# Pseudomonas putida nrdB (Ribonucleoside-diphosphate reductase subunit beta)

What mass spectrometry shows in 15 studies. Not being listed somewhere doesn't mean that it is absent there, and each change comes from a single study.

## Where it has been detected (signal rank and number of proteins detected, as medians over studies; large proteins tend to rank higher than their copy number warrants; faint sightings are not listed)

• cultured cells — #420 of 2000 (14 studies, middle half 330 to 650)

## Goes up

• 2-aminoethylphosphonate as sole phosphorus source vs low phosphate [membrane-enriched fraction of cultured Pseudomonas putida BIRD-1 ΔaepXVW mutant cells]: 4.1x (n=3)
• evolved strain LSM1 vs parental strain JE3692, both in glucose minimal medium [cells of engineered Pseudomonas putida KT2440 strains]: 1.9x (n=4)
• 0.5 uM PQQ vs DMSO, start-phase culture [Pseudomonas putida KT2440 cells]: 1.6x (n=4)
• 50 uM PQQ vs DMSO, start-phase culture [Pseudomonas putida KT2440 cells]: 1.7x (n=4)

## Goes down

• isoprenol vs no isoprenol [Pseudomonas putida KT2440 strain HGL0496 cultured in M9 glucose medium]: 1.6x (n=3)
• isoprenol vs no isoprenol [Pseudomonas putida KT2440 strain HGL0640 cultured in M9 glucose medium]: 2.5x (n=3)
• 24 h vs 8 h in deepwell plates [Pseudomonas putida KT2440 engineered strain 2595]: 2.9x (n=3)
• 48 h vs 8 h in deepwell plates [Pseudomonas putida KT2440 engineered strain 2595]: 2.8x (n=3)
• 24 h vs 8 h in tubes [Pseudomonas putida KT2440 engineered strain 2595]: 1.7x (n=3)
• 48 h vs 8 h in tubes [Pseudomonas putida KT2440 engineered strain 2595]: 3.2x (n=3)
• CRISPRi of PP_0812, PP_0815 vs control strain [Pseudomonas putida KT2440 isoprenol-producing CRISPRi strains]: 3.4x (n=3)
• CRISPRi PP_0368+PP_0437 vs control strain [Pseudomonas putida KT2440 CRISPRi strains engineered for isoprenol production]: 1.6x (n=3)
• CRISPRi PP_0368+PP_0528+PP_0812 vs control strain [Pseudomonas putida KT2440 CRISPRi strains engineered for isoprenol production]: 3.6x (n=3)
• CRISPRi PP_0368+PP_0751+PP_0812+PP_0815 vs control strain [Pseudomonas putida KT2440 CRISPRi strains engineered for isoprenol production]: 2x (n=3)
• CRISPRi PP_0368+PP_0751+PP_0812 vs control strain [Pseudomonas putida KT2440 CRISPRi strains engineered for isoprenol production]: 1.5x (n=3); this study has 12 more such comparisons
• 0.2 mM NaF vs no NaF in crcB deletion [Pseudomonas putida KT2440 cells in early exponential growth]: 1.9x (n=3)